Bacillus subtilis Cell division protein FtsZ (ftsZ) [P17865]

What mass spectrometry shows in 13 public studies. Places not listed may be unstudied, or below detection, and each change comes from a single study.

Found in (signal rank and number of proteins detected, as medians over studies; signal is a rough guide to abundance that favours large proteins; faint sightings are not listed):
* pellicle biofilm — rank 180 of 2500 (1 study)
* cultured cells — rank 170 of 1600 (9 studies, middle half 130 to 180)
* spores — rank 260 of 1800 (1 study)

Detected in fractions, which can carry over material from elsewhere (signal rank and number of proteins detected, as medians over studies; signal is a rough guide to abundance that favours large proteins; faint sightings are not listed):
* cultured cells, soluble fraction — rank 190 of 1700 (1 study)
* cultured cells, cytosol — rank 220 of 930 (2 studies, 170 to 280)

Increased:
* 60 min at 54 °C vs before heat shock, wild type [Bacillus subtilis cultures grown in LB medium at 37 °C]: 1.7× (n=3)
* ymcA deletion vs wild type, before heat shock [Bacillus subtilis cultures grown in LB medium at 37 °C]: 1.7× (n=3)